**Pigg (GPI ethanolamine phosphate transferase 2) in Mus musculus**

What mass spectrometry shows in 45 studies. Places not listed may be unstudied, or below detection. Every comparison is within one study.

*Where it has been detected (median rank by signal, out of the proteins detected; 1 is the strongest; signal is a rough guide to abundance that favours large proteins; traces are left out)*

MIN6 cells	#2700 of 8300 (1 study)
stomach	#2600 of 7700 (1 study)
kidney tubules	#2600 of 6100 (2 studies, 610 to 4600)
Purkinje cells	#1800 of 2600 (1 study)
retina	#2400 of 4600 (4 studies, 950 to 3700)
cortex	#3100 of 6700 (1 study)
mini-oocytes	#3000 of 6000 (1 study)
podocytes	#2900 of 5500 (2 studies, 2100 to 3600)
pancreatic islets	#3400 of 7000 (2 studies, 3000 to 3700)
full-grown oocytes	#2700 of 4200 (1 study)
cortical neurons	#3900 of 8600 (1 study)
bone marrow-derived macrophages	#3400 of 6300 (2 studies, 3300 to 3500)
intestinal epithelial cells	#3700 of 7300 (1 study)
bEnd.3 cells	#3300 of 5600 (1 study)
liver	#4000 of 7900 (3 studies, 3700 to 6700)
sperm	#3100 of 4700 (2 studies, 2600 to 3600)
ML-1 cells	#3800 of 7000 (1 study)
lung fibroblasts	#3900 of 7100 (1 study)
hippocampus	#3900 of 6700 (2 studies, 3400 to 4500)
C2C12 cells	#4200 of 7200 (1 study)
pancreas	#4500 of 7900 (1 study)
microglia	#4000 of 6200 (1 study)
brain endothelial cells	#4300 of 7200 (1 study)
IMG microglial cells	#4700 of 7700 (2 studies, 4200 to 5200)
kidney glomerulus	#5000 of 8800 (1 study)
astrocytes	#4200 of 6200 (1 study)
kidney	#4900 of 8200 (2 studies, 3500 to 6300)
lung	#5500 of 9700 (1 study)
forebrain	#4900 of 7600 (1 study)
glomeruli	#5800 of 9700 (1 study)
CD8+ T cells	#5100 of 7700 (1 study)
intestine	#5300 of 8000 (1 study)
hepatoma cells	#5500 of 8600 (1 study)
brain	#5300 of 8000 (2 studies, 4100 to 6500)
fibroblasts	#5400 of 7900 (1 study)
BV-2 cells	#5500 of 8100 (1 study)
primary neurons	#6300 of 9200 (1 study)

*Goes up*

CD3/CD28 activation for 48 h vs non-stimulated, empty vector, in primary CD4+ T cells from mice transduced with an empty vector: 1.6-fold (n=4)
CYLD-deficient vs wild-type, day 4 of reprogramming, in mouse embryonic fibroblasts and early iPSC colonies during reprogramming with Yamanaka factors: 2.1-fold (n=3)

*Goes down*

48 h vs 0 h, in mouse embryonic stem cell-derived gastruloids: 1.5-fold (n=3)

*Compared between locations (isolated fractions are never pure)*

cerebellum vs frontal cortex, in Mus musculus: 1.8-fold higher (n=8)
podocytes vs endothelial cells, in Mus musculus: 2.3-fold higher (n=5)